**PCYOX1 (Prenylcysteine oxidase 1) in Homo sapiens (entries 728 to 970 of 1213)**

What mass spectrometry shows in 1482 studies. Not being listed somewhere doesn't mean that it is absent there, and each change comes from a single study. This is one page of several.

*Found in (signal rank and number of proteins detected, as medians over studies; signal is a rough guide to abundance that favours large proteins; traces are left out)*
  HCT-15 cells — no. 2500 of 5900 (2 studies, 1900 to 3100)
  PeTa cells — no. 2000 of 3700 (1 study)
  T cells — no. 2000 of 3700 (5 studies, 1100 to 2700)
  low-grade serous ovarian carcinoma cell lines — no. 2400 of 5500 (1 study)
  Expi293F cells — no. 1900 of 3400 (1 study)
  ECRF24 cells — no. 1900 of 3300 (1 study)
  oral squamous cell carcinoma — no. 2200 of 4600 (1 study)
  TEX cells — no. 2700 of 6800 (1 study)
  ChiPS4 cells — no. 2000 of 3900 (1 study)
  SW480 and SW620 cells — no. 2000 of 3700 (1 study)
  RPTEC/TERT1 cells — no. 1900 of 3300 (2 studies, 1700 to 2100)
  Kasumi-1 cells — no. 2600 of 5900 (1 study)
  SUIT-2 cells — no. 1700 of 2500 (1 study)
  HSC-6 cells — no. 1900 of 3200 (1 study)
  low-density neutrophils — no. 1900 of 3100 (1 study)
  intrahepatic cholangiocarcinoma cell lines — no. 1800 of 2700 (1 study)
  lymphoma cell lines — no. 3300 of 9100 (1 study)
  iPSC-derived myoblasts — no. 2600 of 5700 (1 study)
  monocyte-derived mature dendritic cells (Homo sapiens with Human alphaherpesvirus 1) — no. 2200 of 3900 (1 study)
  leukemic stem/progenitor cells — no. 3100 of 7800 (1 study)
  renal proximal tubular epithelial cells — no. 3100 of 7500 (1 study)
  TIG-3 cells — no. 2900 of 6700 (1 study)
  RS4;11 cells — no. 2700 of 5800 (1 study)
  CD34+ bone marrow cells — no. 2300 of 4100 (1 study)
  renal proximal tubular epithelial cells (Homo sapiens with BK polyomavirus) — no. 3100 of 7500 (1 study)
  OVCAR-8 cells — no. 2900 of 6600 (1 study)
  UM-UC-3 cells — no. 2300 of 4100 (2 studies, 1700 to 3000)
  H1792 cells — no. 2000 of 2900 (1 study)
  mobilized peripheral blood CD34+ cells — no. 3300 of 8300 (1 study)
  prostate tumor orthograft (Homo sapiens with Mus musculus) — no. 2000 of 3000 (1 study)
  Caki-2 cells — no. 2100 of 3300 (1 study)
  H1975 cells — no. 2000 of 3000 (1 study)
  glioblastoma tumor — no. 2100 of 3100 (1 study)
  urothelial cells — no. 3200 of 7500 (1 study)
  Mono-Mac-6 cells — no. 2900 of 6000 (1 study)
  T-ALL cells — no. 3200 of 7500 (1 study)
  urothelial cells (Homo sapiens with BK polyomavirus) — no. 3200 of 7500 (1 study)
  BT40 cells — no. 2500 of 4600 (1 study)
  B cells — no. 2600 of 4900 (2 studies, 1100 to 4100)
  U1 cells (Homo sapiens with Human immunodeficiency virus 1) — no. 3000 of 6400 (1 study)
  LUHMES cells — no. 2600 of 4700 (2 studies, 1800 to 3400)
  EOL-1 cells — no. 2900 of 5900 (1 study)
  OPM-2 cells — no. 3400 of 8100 (1 study)
  neuroblastoma cells — no. 2400 of 3800 (1 study)
  H9 embryonic stem cells — no. 2600 of 4600 (1 study)
  HUVEC-CS cells — no. 3000 of 5900 (1 study)
  CD8+ CAR-T cells — no. 3100 of 6400 (1 study)
  ME-1 cells — no. 3000 of 5800 (1 study)
  SCC61 cells — no. 2200 of 3300 (1 study)
  U937 cells — no. 3000 of 6100 (4 studies, 2800 to 3500)
  mature monocyte-derived dendritic cells (Homo sapiens with human herpesvirus 1) — no. 2400 of 3800 (1 study)
  143B cells — no. 2700 of 4500 (1 study)
  ACHN cells — no. 2300 of 3400 (1 study)
  SK-N-SH cells (Homo sapiens with Severe acute respiratory syndrome coronavirus 2) — no. 2800 of 4600 (1 study)
  OCI-AML2 cells — no. 3200 of 6100 (1 study)
  BeWo b30 cells — no. 2600 of 4000 (1 study)
  MEG-01 cells — no. 3600 of 7300 (2 studies, 3300 to 3900)
  MUTZ-3 cells — no. 2700 of 4200 (1 study)
  OCI-AML3 cells — no. 3300 of 6000 (1 study)
  JJN-3 cells — no. 3900 of 8400 (1 study)
  peripheral blood leukocytes — no. 2800 of 4100 (1 study)
  MM6 cells — no. 3400 of 5900 (1 study)
  SK-N-BE(2)-C cells — no. 3000 of 4700 (1 study)
  KG-1 cells — no. 3400 of 6000 (1 study)
  PLB-985 cells — no. 3400 of 5900 (1 study)
  SET-2 cells — no. 3400 of 5900 (1 study)
  ML-2 cells — no. 3400 of 5800 (1 study)
  SKM-1 cells — no. 3500 of 6000 (1 study)
  HMy2.C1R cells — no. 4000 of 7700 (1 study)
  ES-2 cells — no. 3200 of 4800 (1 study)
  UT-7 cells — no. 3600 of 5900 (1 study)
  SK-MEL-239 cells — no. 3200 of 4700 (1 study)
  OCI-AML5 cells — no. 3600 of 5900 (1 study)
  SIG-M5 cells — no. 3600 of 5800 (1 study)
  PL-21 cells — no. 3600 of 5700 (1 study)
  CD34+ hematopoietic stem/progenitor cells — no. 4200 of 7000 (1 study)
  KG-1a cells — no. 3900 of 6000 (1 study)
  Ramos cells — no. 4100 of 6700 (2 studies, 3600 to 4600)
  HaCaT cells (Homo sapiens with Human alphaherpesvirus 1) — no. 3900 of 5800 (1 study)
  SEM cells — no. 5100 of 8100 (1 study)
  OCI-Ly1 cells — no. 5000 of 7900 (1 study)

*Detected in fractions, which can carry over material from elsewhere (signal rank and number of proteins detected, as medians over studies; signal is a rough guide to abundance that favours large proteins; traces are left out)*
  glomerulus, cellular fraction — no. 40 of 2300 (1 study)
  kidney tubulointerstitium, cellular fraction — no. 39 of 2000 (1 study)
  metastatic melanoma tissue, extracellular vesicles — no. 74 of 6000 (1 study)
  adipocytes, extracellular vesicles — no. 30 of 920 (1 study)
  lung, extracellular vesicles — no. 45 of 1800 (1 study)
  retinal pigment epithelium, mitochondria-enriched fraction — no. 70 of 4100 (1 study)
  A549 cells, late endosomes (Homo sapiens with Influenza A virus) — no. 130 of 7200 (1 study)
  retina, RIPA buffer extract — no. 110 of 4600 (1 study)
  blood plasma, HDL — no. 26 of 200 (1 study)
  liver, microsomes — no. 130 of 3800 (1 study)
  skin, amyloid fibril extract — no. 110 of 1900 (1 study)
  engineered vascular tissue, soluble extract — no. 240 of 8100 (1 study)
  HEK293T cells, REEP5-positive ER membrane vesicles — no. 170 of 3700 (1 study)
  engineered vascular tissue, ECM-enriched extract (guanidine) — no. 250 of 7800 (1 study)
  bone marrow, extracellular vesicles — no. 89 of 950 (1 study)
  lung adenocarcinoma cell lines, membranes — no. 140 of 2200 (1 study)
  HEK293T cells, SEC61b-positive ER membrane vesicles — no. 120 of 1700 (1 study)
  kidney organoids, cellular fraction — no. 200 of 4100 (1 study)
  glioblastoma cells, mitochondria-associated membranes — no. 280 of 7500 (1 study)
  Caco-2 cells, membranes — no. 180 of 2600 (1 study)
  N/TERT keratinocytes, cell surface — no. 180 of 2800 (1 study)
  stromal vascular fraction, extracellular vesicles — no. 69 of 390 (1 study)
  adipocytes, mitochondria — no. 160 of 2000 (1 study)
  ARPE-19 cells, late endosomes — no. 180 of 2400 (1 study)
  cerebral cortex, microvessels — no. 310 of 6100 (1 study)
  IMR-90 cells, lysosomes — no. 150 of 1300 (1 study)
  MRC-5 cells, membranes — no. 120 of 870 (1 study)
  fibroblasts, mitochondria — no. 220 of 2300 (1 study)
  blood serum, depleted of abundant proteins — no. 150 of 1100 (3 studies, 130 to 180)
  RT4 cells, amyloid fraction — no. 180 of 1300 (1 study)
  HEK293T cells, lysosomes — no. 270 of 2700 (1 study)
  A549 cells, early endosomes (Homo sapiens with Influenza A virus) — no. 470 of 7400 (1 study)
  fibroblasts, mitochondria-enriched membranes — no. 310 of 3100 (1 study)
  angular gyrus, sarkosyl-insoluble fraction — no. 480 of 7500 (1 study)
  blood plasma, depleted of abundant proteins — no. 190 of 1200 (12 studies, middle half 160 to 300)
  breast adipose tissue, extracellular vesicles — no. 270 of 2300 (1 study)
  appendix, lysosome-enriched fraction — no. 260 of 2100 (1 study)
  myeloma plasma cells, cell surface — no. 260 of 2000 (1 study)
  brain microvessels, microvessels — no. 240 of 1600 (1 study)
  NBL-S cells, plasma membrane — no. 410 of 4800 (1 study)
  U2OS cells, mitochondrial membranes — no. 360 of 3600 (1 study)
  LAPC-4 cells, extracellular vesicles — no. 450 of 5600 (1 study)
  neuroblastoma xenograft, plasma membrane — no. 390 of 4300 (1 study)
  liver, low-speed pellet — no. 360 of 3600 (1 study)
  SHEP21N cells, membranes — no. 340 of 3200 (1 study)
  carotid atherosclerotic plaque, extracellular vesicles — no. 190 of 980 (2 studies, 150 to 230)
  vascular smooth muscle cells, extracellular vesicles — no. 380 of 3900 (1 study)
  angular gyrus, Sarkosyl-soluble fraction — no. 390 of 4000 (1 study)
  HEK293T cells, mitochondria — no. 340 of 2900 (1 study)
  lung, soluble fraction — no. 300 of 2300 (1 study)
  Ewing sarcoma xenograft tumors, plasma membrane (Homo sapiens with Mus musculus) — no. 280 of 1800 (1 study)
  umbilical vein endothelial cells, mitochondria — no. 350 of 2900 (1 study)
  trophectoderm stem cells, nanovesicles — no. 310 of 2100 (1 study)
  HCT116 cells, membranes — no. 380 of 3100 (2 studies, 330 to 440)
  HEK293 cells, exported nanoparticle-condensate complexes — no. 350 of 2500 (1 study)
  NB-EBC1 cells, plasma membrane — no. 500 of 5000 (1 study)
  retina, lysis buffer extract — no. 470 of 4400 (1 study)
  spinal cord, synaptoneurosomes — no. 530 of 5500 (1 study)
  omentum, extracellular matrix — no. 200 of 730 (1 study)
  MCF7 cells, membrane and organelle fraction — no. 310 of 1800 (1 study)
  aorta, whole extract — no. 330 of 2000 (1 study)
  induced pluripotent stem cells, mitochondria-enriched membranes — no. 430 of 3300 (1 study)
  foreskin fibroblasts, cytoplasm — no. 580 of 5900 (1 study)
  NGP cells, plasma membrane — no. 560 of 5500 (1 study)
  aortic valve, extracellular vesicles — no. 230 of 900 (1 study)
  aorta, anion exchange late peak — no. 310 of 1700 (1 study)
  trophectoderm stem cells, cell surface — no. 250 of 1000 (1 study)
  plasma cells, cell surface — no. 460 of 3500 (1 study)
  Huh7 cells, cytoplasm — no. 600 of 5700 (1 study)
  HepG2 cells, mitochondria — no. 330 of 1700 (1 study)
  DOK cells, migrasomes — no. 390 of 2300 (1 study)
  HEK293F cells, microsomes — no. 500 of 3500 (1 study)
  SH-SY5Y cells, plasma membrane — no. 580 of 4600 (1 study)
  ARPE-19 cells, early endosomes — no. 440 of 2600 (1 study)
  substantia nigra pars compacta, neuromelanin granules — no. 300 of 1200 (1 study)
  kidney organoids, extracellular matrix — no. 520 of 3500 (1 study)
  PC-3 cells, membranes — no. 610 of 4600 (1 study)
  aorta, heparin cation exchange peak — no. 400 of 1900 (1 study)
  MCF7 cells, nucleus — no. 290 of 980 (1 study)
  U2OS cells, mitochondria — no. 420 of 2100 (1 study)
  HEK293 cells, mitochondria — no. 710 of 5600 (4 studies, 420 to 1900)
  PNT2 cells, membranes — no. 520 of 3000 (1 study)
  ascites, extracellular vesicles — no. 520 of 2900 (1 study)
  HT-1197 cells, amyloid fraction — no. 370 of 1500 (1 study)
  umbilical vein endothelial cells, mitochondria (Homo sapiens with Acinetobacter baumannii) — no. 490 of 2600 (1 study)
  THP-1 macrophages, lipid droplets — no. 390 of 1600 (1 study)
  HCT116 cells, mitochondria — no. 510 of 2700 (1 study)
  cerebral cortex, synaptoneurosomes — no. 720 of 5400 (1 study)
  virions (Human betaherpesvirus 5 with Homo sapiens) — no. 480 of 2300 (2 studies, 460 to 500)
  substantia nigra, neuromelanin granules — no. 420 of 1800 (1 study)
  MDA-MB-231 cells, membranes — no. 670 of 4300 (1 study)
  SiHa cells, cytoplasm — no. 480 of 2200 (1 study)
  SH-SY5Y cells, cell surface — no. 490 of 2300 (1 study)
  SH-SY5Y cells, extracellular neuromelanin-like granules — no. 450 of 1900 (1 study)
  middle frontal gyrus, membranes — no. 430 of 1700 (1 study)
  NLF cells, plasma membrane — no. 690 of 4300 (1 study)
  SK-N-AS cells, plasma membrane — no. 710 of 4400 (1 study)
  iPSC-derived cortical neurons, insoluble fraction — no. 620 of 3200 (1 study)
  HEK293T cells, microsomes — no. 870 of 6400 (1 study)
  K562 cells, mitochondria insoluble fraction — no. 560 of 2700 (1 study)
  P493-6 cells, membranes — no. 590 of 2700 (1 study)
  16HBE14o- cells, microvesicles — no. 710 of 3800 (1 study)
  urine, extracellular vesicles — no. 480 of 1700 (3 studies, 260 to 800)
  PC-3 cells, extracellular vesicles — no. 710 of 3600 (1 study)
  SK-BR-3 cells, membranes — no. 600 of 2500 (1 study)
  liver, RIPA-soluble fraction — no. 570 of 2200 (1 study)
  rhabdomyosarcoma cells, membranes — no. 810 of 4500 (1 study)
  NCI-H358 cells in decellularized lung scaffold, extracellular matrix extract (Homo sapiens with Rattus norvegicus) — no. 670 of 3000 (1 study)
  pancreatic cancer cell lines, cell surface — no. 730 of 3600 (1 study)
  IMR-5 cells, plasma membrane — no. 840 of 4500 (1 study)
  fetal cortex cerebroids, insoluble extracellular matrix fraction — no. 640 of 2500 (1 study)
  U2OS cells, mitochondria-enriched membranes — no. 790 of 3900 (1 study)
  white matter, extracellular vesicles — no. 760 of 3500 (1 study)
  MIA PaCa-2 cells, membranes — no. 650 of 2300 (1 study)
  RPMI 8226 cells, cell surface — no. 730 of 2900 (2 studies, 620 to 850)
  hippocampus, lysis buffer extract — no. 920 of 4300 (1 study)
  fetal cortex cerebroids, soluble ECM fraction — no. 760 of 2800 (1 study)
  SH-SY5Y cells, mitochondria — no. 790 of 3000 (1 study)
  HBEC34-KT cells, culture medium — no. 1100 of 5000 (1 study)
  virions (Zaire ebolavirus with Homo sapiens) — no. 890 of 3300 (1 study)
  myoblasts, membranes — no. 850 of 3000 (1 study)
  SK-N-BE(2)-C cells, plasma membrane — no. 1100 of 4900 (1 study)
  hippocampus, RIPA buffer extract — no. 1000 of 4200 (1 study)
  brain white matter, myelin — no. 1100 of 4600 (1 study)
  BEAS-2B cells, cytoplasm — no. 1000 of 3800 (1 study)
  LNCaP cells, extracellular vesicles — no. 1000 of 3800 (1 study)
  IMR-90 cells, soluble fraction — no. 1400 of 7100 (1 study)
  Kelly cells, plasma membrane — no. 990 of 3400 (1 study)
  fibroblasts, organelles (Homo sapiens with Murine respirovirus) — no. 1500 of 6700 (1 study)
  fibroblasts, organelles — no. 1500 of 6700 (1 study)
  HEK293F cells, cytoplasm — no. 1500 of 5700 (1 study)
  iPSC-derived cardiac fibroblast matrix, decellularized extracellular matrix — no. 1500 of 5700 (1 study)
  fibroblasts, nucleus (Homo sapiens with Murine respirovirus) — no. 1700 of 6600 (1 study)
  IMR-90 cells, insoluble fraction — no. 1700 of 7300 (1 study)
  fibroblasts, nucleus — no. 1700 of 6600 (1 study)

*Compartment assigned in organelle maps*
  endoplasmic reticulum (UniProt gives lysosome) — Flp-In 293 cells, HEK293 cells, SGBS adipocytes, U2OS cells, THP-1 cells, CFBE41o- cells, A549 cells

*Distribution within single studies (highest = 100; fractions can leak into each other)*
  HBMEC/ciB cells crude membranes 100, HBMEC/ciB cells plasma membrane 94, hCMEC/D3 cells plasma membrane 49, hCMEC/D3 cells crude membranes 48
  fractions of HEK293 cells: crude membranes 100, plasma membrane 41, whole 26, cytosol 3
  HCC1419 cells 100, MCF7 cells 71, MDA-MB-157 cells 67, BT-20 cells 67, down to T47D cells 55
  HCC2157 cells 100, SUM185PE cells 91, MDA-MB-231 cells 72, MDA-MB-468 cells 69, down to BT-549 cells 41
  cortical neurons 100, induced pluripotent stem cells 21, neural progenitor cells 19
  hepatocytes 100, hepatic stellate cells 27, Kupffer cells 27, liver sinusoidal endothelial cells 11
  foreskin fibroblasts 100, embryoid bodies 51, induced pluripotent stem cells 42
  NB4 cells 100, HL-60 cells 92, MOLM-13 cells 68, Kasumi-1 cells 61, down to SD-1 cells 13
  SK-MEL-3 cells 100, RPMI-7951 cells 56, SH-4 cells 42, G-361 cells 34, down to SK-MEL-1 cells 19
  COG-LL-394h cells 100, COG-LL-355h cells 92, Kasumi-10 cells 78, ALL-PO cells 71, down to MOLT-3 cells 30
  TT cells 100, KYSE-270 cells 53, SU.86.86 cells 40, COR-L24 cells 20
  foreskin fibroblasts 100, 2102Ep cells 33, embryonic stem cells 12
  Caco-2 cells membranes 100, PNT2 cells membranes 39, SK-BR-3 cells membranes 32
  fractions of trophectoderm stem cells: nanovesicles 100, whole 37, extracellular vesicles 25
  CAL-33 cells 100, SK-N-AS cells 83, HEK293T cells 52, Jurkat cells 29
  PLC/PRF/5 cells 100, HepG2 cells 84, SNU-182 cells 54, Huh7 cells 52, down to PH5CH hepatocytes 16
  MCF7 cells 100, NCI-H2030 cells 62, SK-MEL-2 cells 49, A431 cells 48, down to K562 cells 16
  HPAC cells 100, SW1990 cells 100, AsPC-1 cells 92, Panc 10.05 cells 57, down to MIA PaCa-2 cells 35
  HepG2 cells 100, GAMG cells 32, A549 cells 26, MCF7 cells 22, down to K562 cells 7
  PLC/PRF/5 cells 100, HepG2 cells 84, SNU-182 cells 54, Huh7 cells 52, down to PH5CH-LTm cells 11
  CaOV3 cells 100, KURAMOCHI cells 83, SK-OV-3 cells 73, OVSAHO cells 58, down to ES-2 cells 16
  MCF10A cells 100, MDA-MB-231 cells 63, BT-549 cells 36
  fractions of HEK293T cells: REEP5-positive ER membrane vesicles 100, microsomes 15, whole 8
  fractions of HEK293T cells: SEC61b-positive ER membrane vesicles 100, microsomes 17, whole 7
  fractions of aorta: anion exchange late peak 100, whole extract 78, anion exchange early peak 41
  fractions of MDA-MB-231 cells: motile vesicles 100, large extracellular vesicles 76, blebbisomes 61, small extracellular vesicles 5